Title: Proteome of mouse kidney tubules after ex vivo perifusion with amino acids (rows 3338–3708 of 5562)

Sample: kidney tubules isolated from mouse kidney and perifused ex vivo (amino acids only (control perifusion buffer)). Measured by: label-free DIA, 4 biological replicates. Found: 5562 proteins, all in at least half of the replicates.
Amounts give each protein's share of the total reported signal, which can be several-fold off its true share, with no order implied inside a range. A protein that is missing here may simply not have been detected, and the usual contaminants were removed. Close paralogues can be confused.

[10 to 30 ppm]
Aak1 (AP2-associated protein kinase 1); Abcb6 (ATP-binding cassette sub-family B member 6); Adam17 (Disintegrin and metalloproteinase domain-containing protein 17); Adcy9 (Adenylate cyclase type 9); Ago1 (Protein argonaute-1); Agpat5 (1-acyl-sn-glycerol-3-phosphate acyltransferase epsilon); Agt (Angiotensinogen); Akt1s1 (Proline-rich AKT1 substrate 1); Ap3s2 (AP-3 complex subunit sigma-2); Arhgap27 (Rho GTPase-activating protein 27); Arhgap5 (Rho GTPase-activating protein 5); Aspg (60 kDa lysophospholipase); Atp11c (Phospholipid-transporting ATPase 11C); Atxn2 (Ataxin-2); B4galt1 (Beta-1,4-galactosyltransferase 1); Bax (Apoptosis regulator BAX); Baz1b (Tyrosine-protein kinase BAZ1B); Bcap29 (B-cell receptor-associated protein 29).
Bcar1 (Breast cancer anti-estrogen resistance protein 1); Bccip (BRCA2 and CDKN1A-interacting protein); Bco2 (Carotenoid-cleaving dioxygenase, mitochondrial); Bloc1s4 (Biogenesis of lysosome-related organelles complex 1 subunit 4); Bltp3b (Bridge-like lipid transfer protein family member 3B); Bpnt2 (Golgi-resident adenosine 3',5'-bisphosphate 3'-phosphatase); C4b (Complement C4-B); Camlg (Guided entry of tail-anchored proteins factor CAMLG); Card19 (Caspase recruitment domain-containing protein 19); Cc2d1b (Coiled-coil and C2 domain-containing protein 1B); Cdc16 (Cell division cycle protein 16 homolog); Cdc37l1 (Hsp90 co-chaperone Cdc37-like 1); Cdc73 (Parafibromin); Cdh5 (Cadherin-5); Cdk11b (Cyclin-dependent kinase 11B); Cdkn1b (Cyclin-dependent kinase inhibitor 1B); Cgn (Cingulin); Chm (Rab proteins geranylgeranyltransferase component A 1).
Chordc1 (Cysteine and histidine-rich domain-containing protein 1); Ckap4 (Cytoskeleton-associated protein 4); Cobl (Protein cordon-bleu); Cog1 (Conserved oligomeric Golgi complex subunit 1); Commd10 (COMM domain-containing protein 10); Cops7a (COP9 signalosome complex subunit 7a); Cox11 (Cytochrome c oxidase assembly protein COX11, mitochondrial); Cryab (Alpha-crystallin B chain); Csnk2a2 (Casein kinase II subunit alpha'); Csnk2b (Casein kinase II subunit beta); Cyp4a14 (Cytochrome P450 4A14); Dcaf11 (DDB1- and CUL4-associated factor 11); Dcps (m7GpppX diphosphatase); Ddo (D-aspartate oxidase); Ddx28 (Probable ATP-dependent RNA helicase DDX28); Ddx3y (ATP-dependent RNA helicase DDX3Y); Ddx56 (Probable ATP-dependent RNA helicase DDX56); Dennd10 (DENN domain-containing protein 10).
Dennd4c (DENN domain-containing protein 4C); Denr (Density-regulated protein); Deptor (DEP domain-containing mTOR-interacting protein); Derl2 (Derlin-2); Dgkz (Diacylglycerol kinase zeta); Dguok (Deoxyguanosine kinase, mitochondrial); Dhdds (Dehydrodolichyl diphosphate synthase complex subunit Dhdds); Dhrs11 (Dehydrogenase/reductase SDR family member 11); Dip2c (Disco interacting protein 2 homolog C); Dnajb1 (DnaJ homolog subfamily B member 1); Dock8 (Dedicator of cytokinesis protein 8); Dpagt1 (UDP-N-acetylglucosamine--dolichyl-phosphate N-acetylglucosaminephosphotransferase); Dpm3 (Dolichol-phosphate mannosyltransferase subunit 3); Drap1 (Dr1-associated corepressor); Dst (Dystonin); Dysf (Dysferlin); Ecpas (Proteasome adapter and scaffold protein ECM29); Efhd1 (EF-hand domain-containing protein D1).
Egln1 (Egl nine homolog 1); Eif2b2 (Translation initiation factor eIF2B subunit beta); Eif2b3 (Translation initiation factor eIF2B subunit gamma); Eppk1 (Epiplakin); Evi5 (Ecotropic viral integration site 5 protein); Exoc2 (Exocyst complex component 2); Fads2 (Acyl-CoA 6-desaturase); Fcgr2 (Low affinity immunoglobulin gamma Fc region receptor II); Fermt1 (Fermitin family homolog 1); Flii (Protein flightless-1 homolog); Fn1 (Fibronectin); Frg1 (Protein FRG1); Fscn1 (Fascin); Fxr2 (RNA-binding protein FXR2); Ganc (Neutral alpha-glucosidase C); Gga2 (ADP-ribosylation factor-binding protein GGA2); Git1 (ARF GTPase-activating protein GIT1); Gmppa (Mannose-1-phosphate guanylyltransferase regulatory subunit alpha).
Gmpr2 (GMP reductase 2); Gnpda2 (Glucosamine-6-phosphate deaminase 2); Grin2c (Glutamate receptor ionotropic, NMDA 2C); Gtpbp1 (GTP-binding protein 1); Gyg1 (Glycogenin-1); Hax1 (HCLS1-associated protein X-1); Hccs (Holocytochrome c-type synthase); Heatr3 (HEAT repeat-containing protein 3); Heatr5b (HEAT repeat-containing protein 5B); Hmgb3 (High mobility group protein B3); Hmgn2 (Non-histone chromosomal protein HMG-17); Icam1 (Intercellular adhesion molecule 1); Igf2bp2 (Insulin-like growth factor 2 mRNA-binding protein 2); Igkv6-23 (Immunoglobulin kappa variable 6-23); Ikbkb (Inhibitor of nuclear factor kappa-B kinase subunit beta); Irf6 (Interferon regulatory factor 6); Itga8 (Integrin alpha-8); Itm2b (Integral membrane protein 2B).
Kat7 (Histone acetyltransferase KAT7); Kct2 (Keratinocyte-associated transmembrane protein 2); Kiaa0319l (Dyslexia-associated protein KIAA0319-like protein); Kif12 (Kinesin-like protein KIF12); Kif13b (Kinesin family member 13B); Lama3 (Laminin subunit alpha-3); Lgals3bp (Galectin-3-binding protein); Lmcd1 (LIM and cysteine-rich domains protein 1); Lrrc1 (Leucine-rich repeat-containing protein 1); Lrrc8a (Volume-regulated anion channel subunit LRRC8A); Luzp1 (Leucine zipper protein 1); Man2b2 (Epididymis-specific alpha-mannosidase); Map1s (Microtubule-associated protein 1S); Map2 (Microtubule-associated protein 2); Mapk14 (Mitogen-activated protein kinase 14); Mcrip2 (MAPK regulated corepressor interacting protein 2); Memo1 (Protein MEMO1); Met (Hepatocyte growth factor receptor).
Mettl9 (Protein-L-histidine N-pros-methyltransferase); Mfge8 (Lactadherin); Mgat4b (Alpha-1,3-mannosyl-glycoprotein 4-beta-N-acetylglucosaminyltransferase B); Mib1 (E3 ubiquitin-protein ligase MIB1); Mogat1 (2-acylglycerol O-acyltransferase 1); Morf4l1 (Mortality factor 4-like protein 1); Mrpl50 (Large ribosomal subunit protein mL50); Mtif3 (Translation initiation factor IF-3, mitochondrial); Nadsyn1 (Glutamine-dependent NAD(+) synthetase); Nck1 (SH2/SH3 adapter protein Nck1); Ndfip1 (NEDD4 family-interacting protein 1); Nelfa (Negative elongation factor A); Nelfb (Negative elongation factor B); Nme4 (Nucleoside diphosphate kinase, mitochondrial); Noc3l (Nucleolar complex protein 3 homolog); Nop10 (H/ACA ribonucleoprotein complex subunit 3); Nrbf2 (Nuclear receptor-binding factor 2); Nudcd2 (NudC domain-containing protein 2).
Nup107 (Nuclear pore complex protein Nup107); Ocln (Occludin); Osbpl11 (Oxysterol-binding protein-related protein 11); Otud4 (OTU domain-containing protein 4); P4ha1 (Prolyl 4-hydroxylase subunit alpha-1); Pals1 (Protein PALS1); Pcmt1 (Protein-L-isoaspartate(D-aspartate) O-methyltransferase); Pdcd4 (Programmed cell death protein 4); Pde12 (2',5'-phosphodiesterase 12); Pdp2 ([Pyruvate dehydrogenase [acetyl-transferring]]-phosphatase 2, mitochondrial); Pds5a (Sister chromatid cohesion protein PDS5 homolog A); Pdzd11 (PDZ domain-containing protein 11); Pfdn1 (Prefoldin subunit 1); Pgap1 (GPI inositol-deacylase); Pggt1b (Geranylgeranyl transferase type-1 subunit beta); Pgm2 (Phosphopentomutase); Pgpep1 (Pyroglutamyl-peptidase 1); Phax (Phosphorylated adapter RNA export protein).
Phlda2 (Pleckstrin homology-like domain family A member 2); Phrf1 (PHD and RING finger domain-containing protein 1); Pitpnc1 (Cytoplasmic phosphatidylinositol transfer protein 1); Pllp (Plasmolipin); Plscr3 (Phospholipid scramblase 3); Poglut1 (Protein O-glucosyltransferase 1); Polr2h (DNA-directed RNA polymerases I, II, and III subunit RPABC3); Ppfia1 (Ppfia1 protein); Ppip5k2 (Inositol hexakisphosphate and diphosphoinositol-pentakisphosphate kinase 2); Ppme1 (Protein phosphatase methylesterase 1); Ppp1r12c (Protein phosphatase 1 regulatory subunit 12C); Ppp1r9b (Neurabin-2); Ppp2r5a (Serine/threonine-protein phosphatase 2A 56 kDa regulatory subunit alpha isoform); Ppp2r5d (Serine/threonine-protein phosphatase 2A 56 kDa regulatory subunit); Ppp4r2 (Serine/threonine-protein phosphatase 4 regulatory subunit 2); Prelp (Prolargin); Prep (Prolyl endopeptidase); Prkca (Protein kinase C alpha type).
Prorp (Mitochondrial ribonuclease P catalytic subunit); Psme3 (Proteasome activator complex subunit 3); Psme4 (Proteasome activator complex subunit 4); Pth1r (Parathyroid hormone/parathyroid hormone-related peptide receptor); Ptk2 (Focal adhesion kinase 1); Ptpn1 (Tyrosine-protein phosphatase non-receptor type 1); Pum2 (Pumilio homolog 2); Pus1 (Pseudouridylate synthase 1 homolog); Q80WR5 (UPF0688 protein C1orf174 homolog); QNG1 (Queuosine 5'-phosphate N-glycosylase/hydrolase); Rab23 (Ras-related protein Rab-23); Rab3gap2 (Rab3 GTPase-activating protein non-catalytic subunit); Rabggtb (Geranylgeranyl transferase type-2 subunit beta); Rabl6 (Rab-like protein 6); Ralbp1 (RalA-binding protein 1); Rbbp6 (E3 ubiquitin-protein ligase RBBP6); Rbbp7 (Histone-binding protein RBBP7); Rbm28 (RNA-binding protein 28).
Rbx1 (E3 ubiquitin-protein ligase RBX1); Reep3 (Receptor expression-enhancing protein 3); Reg3b (Regenerating islet-derived protein 3-beta); Reps2 (RalBP1-associated Eps domain-containing protein 2); Retreg2 (Reticulophagy regulator 2); Rft1 (Man(5)GlcNAc(2)-PP-dolichol translocation protein RFT1); Rnf113a2 (Ring finger protein 113A2); Rps6ka1 (Ribosomal protein S6 kinase alpha-1); Rpusd3 (Mitochondrial mRNA pseudouridine synthase Rpusd3); Rpusd4 (Pseudouridylate synthase RPUSD4, mitochondrial); Sart1 (U4/U6.U5 tri-snRNP-associated protein 1); Scamp4 (Secretory carrier-associated membrane protein 4); Sec16a (Protein transport protein Sec16A); Sec24b (SEC24 homolog B, COPII coat complex component); Seh1l (Nucleoporin SEH1); Sema4d (Semaphorin-4D); Shroom4 (Protein Shroom4); Slc25a30 (Kidney mitochondrial carrier protein 1).
Slc26a6 (Solute carrier family 26 member 6); Slc28a1 (Sodium/nucleoside cotransporter 1); Sms (Spermine synthase); Snrpb2 (U2 small nuclear ribonucleoprotein B''); Sod3 (Extracellular superoxide dismutase [Cu-Zn]); Sorl1 (Sortilin-related receptor); Sptb (Spectrin beta chain, erythrocytic); Srpk1 (SRSF protein kinase 1); Srr (Serine racemase); Ssh3 (Protein phosphatase Slingshot homolog 3); St8sia1 (Alpha-N-acetylneuraminide alpha-2,8-sialyltransferase); Stag1 (Cohesin subunit SA-1); Stam2 (Signal transducing adapter molecule 2); Strbp (Spermatid perinuclear RNA-binding protein); Supt6h (Transcription elongation factor SPT6); Synrg (Synergin gamma); Taf15 (TAF15 RNA polymerase II, TATA box binding protein (TBP)-associated factor); Tapbpl (Tapasin-related protein).
Tbc1d13 (TBC1 domain family member 13); Tbc1d15 (TBC1 domain family member 15); Tbc1d17 (TBC1 domain family member 17); Tbc1d22a (TBC1 domain family member 22A); Tbx2 (T-box transcription factor TBX2); Tcea3 (Transcription elongation factor A protein 3); Tcf25 (Ribosome quality control complex subunit TCF25); Tdrp (Testis development-related protein); Tgfbi (Transforming growth factor-beta-induced protein ig-h3); Thap4 (Peroxynitrite isomerase THAP4); Timm29 (Mitochondrial import inner membrane translocase subunit Tim29); Tmed1 (Transmembrane emp24 domain-containing protein 1); Tmem144 (Transmembrane protein 144); Tmem192 (Transmembrane protein 192); Tmem223 (Transmembrane protein 223); Tmem63b (Mechanosensitive cation channel TMEM63B); Tmem87b (Transmembrane protein 87B); Tmem9 (Proton-transporting V-type ATPase complex assembly regulator TMEM9).
Tor1aip1 (Torsin-1A-interacting protein 1); Tor1aip2 (Torsin-1A-interacting protein 2); Trappc1 (Trafficking protein particle complex subunit 1); Tstd3 (Thiosulfate sulfurtransferase/rhodanese-like domain-containing protein 3); Tuba1c (Tubulin alpha-1C chain); Tubg1 (Tubulin gamma-1 chain); Txlna (Alpha-taxilin); Tyw1 (S-adenosyl-L-methionine-dependent tRNA 4-demethylwyosine synthase TYW1); Ube2r2 (Ubiquitin-conjugating enzyme E2 R2); Ublcp1 (Ubiquitin-like domain-containing CTD phosphatase 1); Ubxn4 (UBX domain-containing protein 4); Ubxn6 (UBX domain-containing protein 6); Ugt1a6 (UDP-glucuronosyltransferase 1A6); Uros (Uroporphyrinogen-III synthase); Usp14 (Ubiquitin carboxyl-terminal hydrolase 14); Usp33 (Ubiquitin carboxyl-terminal hydrolase 33); Usp4 (Ubiquitin carboxyl-terminal hydrolase 4); Uvrag (UV radiation resistance-associated protein).
Vasp (Vasodilator-stimulated phosphoprotein); Vipas39 (Spermatogenesis-defective protein 39 homolog); Vps26b (Vacuolar protein sorting-associated protein 26B); Vps52 (Vacuolar protein sorting-associated protein 52 homolog); Wars1 (Tryptophan--tRNA ligase, cytoplasmic); Wasl (Actin nucleation-promoting factor WASL); Wdr20 (WD repeat domain 20); Wdr24 (GATOR2 complex protein WDR24); Wdr36 (WD repeat domain 36); Wdr48 (WD repeat-containing protein 48); Wdr82 (WD repeat-containing protein 82); Wfs1 (Wolframin); Wnk1 (Serine/threonine-protein kinase WNK1); Zc2hc1a (Zinc finger C2HC domain-containing protein 1A); Zc3h11a (Zinc finger CCCH domain-containing protein 11A); Zc3h14 (Zinc finger CCCH domain-containing protein 14); Zfand2b (AN1-type zinc finger protein 2B); Zfand3 (AN1-type zinc finger protein 3).
Zw10 (Centromere/kinetochore protein zw10 homolog).

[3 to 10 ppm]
Abcd1 (ATP-binding cassette sub-family D member 1); Afap1 (Actin filament-associated protein 1); Aldh3b2/Aldh3b3/Aldh3b1 (Aldehyde dehydrogenase family 3 member B2); Arl6 (ADP-ribosylation factor-like protein 6); Arl6ip1 (ADP-ribosylation factor-like protein 6-interacting protein 1); Arrdc1 (Arrestin domain-containing protein 1); Atp6v0a2 (V-type proton ATPase 116 kDa subunit a 2); Aven (Cell death regulator Aven); Btaf1 (B-TFIID TATA-box binding protein associated factor 1); Cadm1 (Cell adhesion molecule 1); Cars1 (Cysteine--tRNA ligase, cytoplasmic); Cep170b (Centrosomal protein of 170 kDa protein B); Clcn7 (H(+)/Cl(-) exchange transporter 7); Commd8 (COMM domain-containing protein 8); Cox7b (Cytochrome c oxidase subunit 7B, mitochondrial); Cpsf3 (Cleavage and polyadenylation specificity factor subunit 3); Cybc1 (Cytochrome b-245 chaperone 1); Dhrs13 (Dehydrogenase/reductase SDR family member 13); Dmxl2 (DmX-like protein 2); Dpyd (Dihydropyrimidine dehydrogenase [NADP(+)]); Espn (Espin).
Gid8 (Glucose-induced degradation protein 8 homolog); Gigyf2 (GRB10-interacting GYF protein 2); Gripap1 (GRIP1-associated protein 1); Gtf2f1 (General transcription factor IIF subunit 1); Guf1 (Translation factor Guf1, mitochondrial); Hnmt (Histamine N-methyltransferase); Inpp5a (Inositol polyphosphate-5-phosphatase A); Isg15 (Ubiquitin-like protein ISG15); Kifbp (KIF-binding protein); Klhl9 (Kelch-like protein 9); Lims1 (LIM and senescent cell antigen-like-containing domain protein 1); Man1a2 (Mannosyl-oligosaccharide 1,2-alpha-mannosidase IB); Mcoln1 (Mucolipin-1); Mepce (7SK snRNA methylphosphate capping enzyme); Mfsd1 (Lysosomal dipeptide transporter MFSD1); Mgat3 (Beta-1,4-mannosyl-glycoprotein 4-beta-N-acetylglucosaminyltransferase); Mgst1 (Microsomal glutathione S-transferase 1); Mxra7 (Matrix-remodeling-associated protein 7); Nup88 (Nuclear pore complex protein Nup88); P10404 (MLV-related proviral Env polyprotein); Paip1 (Polyadenylate-binding protein-interacting protein 1).
Pcif1 (mRNA (2'-O-methyladenosine-N(6)-)-methyltransferase); Pcyox1 (Prenylcysteine oxidase 1); Pgs1 (CDP-diacylglycerol--glycerol-3-phosphate 3-phosphatidyltransferase, mitochondrial); Pik3cb (Phosphatidylinositol 4,5-bisphosphate 3-kinase catalytic subunit beta isoform); Pin1 (Peptidyl-prolyl cis-trans isomerase NIMA-interacting 1); Pkn2 (Serine/threonine-protein kinase N2); Pld3 (5'-3' exonuclease PLD3); Plekhf1 (Pleckstrin homology domain-containing family F member 1); Plod2 (Procollagen-lysine,2-oxoglutarate 5-dioxygenase 2); Polg2 (DNA polymerase subunit gamma-2); Ppt2 (Lysosomal thioesterase PPT2); Prkab1 (5'-AMP-activated protein kinase subunit beta-1); Prr15 (Proline-rich protein 15); Prrc2b (Protein PRRC2B); Ptpmt1 (Phosphatidylglycerophosphatase and protein-tyrosine phosphatase 1); Ptpn3 (Tyrosine-protein phosphatase non-receptor type 3); Ptprd (Receptor-type tyrosine-protein phosphatase delta); Q8C3W1 (Uncharacterized protein C1orf198 homolog); Rab33b (Ras-related protein Rab-33B); Ralgapb (Ral GTPase-activating protein subunit beta); Reg1 (Lithostathine-1).
Rgl1 (Ral guanine nucleotide dissociation stimulator-like 1); Rmc1 (Regulator of MON1-CCZ1 complex); S100a13 (Protein S100-A13); Sh3gl1 (Endophilin-A2); Slc17a1 (Sodium-dependent phosphate transport protein 1); Slc29a3 (Equilibrative nucleoside transporter 3); Slc9a2 (Sodium/hydrogen exchanger 2); Ssrp1 (FACT complex subunit SSRP1); Stag2 (Cohesin subunit SA-2); Stat3 (Signal transducer and activator of transcription 3); Stk3 (Serine/threonine-protein kinase 3); Strn (Striatin); Trim56 (E3 ubiquitin-protein ligase TRIM56); Trrap (Transformation/transcription domain-associated protein); Ube4a (Ubiquitin conjugation factor E4 A); Vps13c (Intermembrane lipid transfer protein VPS13C); Vtn (Vitronectin); Wwox (WW domain-containing oxidoreductase); Ythdf2 (YTH domain-containing family protein 2).